== COX2 – Cytochrome c oxidase subunit 2, Arabidopsis thaliana ==

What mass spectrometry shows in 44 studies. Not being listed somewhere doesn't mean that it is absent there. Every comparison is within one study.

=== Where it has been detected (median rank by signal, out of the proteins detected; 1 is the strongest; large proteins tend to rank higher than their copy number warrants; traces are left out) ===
  root — rank 270 of 5700 (6 studies, 74 to 850)
  seed — rank 510 of 7800 (1 study)
  rosette — rank 460 of 4600 (2 studies, 370 to 550)
  cultured cells — rank 460 of 3500 (3 studies, 400 to 1800)
  dry seed — rank 430 of 2800 (1 study)
  mature pollen — rank 770 of 3700 (1 study)
  shoot — rank 1000 of 4400 (5 studies, 440 to 1700)
  seedling — rank 1300 of 4300 (13 studies, middle half 660 to 1500)
  cell suspension culture — rank 1400 of 4800 (1 study)
  leaf — rank 1500 of 2600 (6 studies, 810 to 2300)
  whole plant — rank 2600 of 7700 (2 studies, 1600 to 3600)
  leaf epidermis (Arabidopsis thaliana with Fusarium graminearum) — rank 2100 of 3600 (1 study)
  leaf epidermis — rank 2100 of 3700 (1 study)

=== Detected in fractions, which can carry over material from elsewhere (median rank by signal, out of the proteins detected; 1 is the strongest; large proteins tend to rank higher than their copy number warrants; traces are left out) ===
  pollen, mitochondria — rank 24 of 880 (1 study)
  root, plasma membrane — rank 260 of 4800 (1 study)
  seed, polysomes — rank 370 of 5300 (1 study)
  leaf, thylakoid membranes — rank 310 of 2000 (1 study)
  chloroplasts — rank 520 of 3700 (1 study)
  seed, monosomes — rank 1000 of 6300 (1 study)
  inflorescence, nuclei-enriched extract — rank 730 of 3200 (1 study)
  cell suspension culture, soluble fraction — rank 1200 of 6000 (1 study)

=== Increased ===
  seeds of Arabidopsis thaliana accession Cvi-0 | imbibed (48 h) vs after-ripened seeds, monosomal fraction | 3.4-fold (n=3)

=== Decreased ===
  shoots of Arabidopsis thaliana seedlings | 48 h phosphate resupply vs continued phosphate starvation | 2.1-fold (n=4)

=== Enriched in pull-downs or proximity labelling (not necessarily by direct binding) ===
  mitochondria from flower buds of Arabidopsis thaliana expressing the IMTACT construct | IMTACT affinity-purified vs crude mitochondrial fraction, flower buds | 1.7-fold (n=4)
  anti-GFP pull-downs from three-week-old Arabidopsis thaliana plants | SWP73B-YFP pull-down vs YFP-only control | 2.2-fold (n=6)